**cysH Phosphoadenosine phosphosulfate reductase in Pseudomonas putida**

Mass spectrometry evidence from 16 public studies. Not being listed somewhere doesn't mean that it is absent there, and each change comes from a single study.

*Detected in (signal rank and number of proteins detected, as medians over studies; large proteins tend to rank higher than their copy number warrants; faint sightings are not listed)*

  cultured cells; #600 of 2000 (15 studies, middle half 450 to 740)

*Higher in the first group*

  2-aminoethylphosphonate as sole phosphorus source vs low phosphate — membrane-enriched fraction of cultured Pseudomonas putida BIRD-1 ΔaepXVW mutant cells — 2.3x (n=3)
  gacA deletion vs parent strain — engineered Pseudomonas putida KT2440 strain 2162 cells — 1.5x (n=4)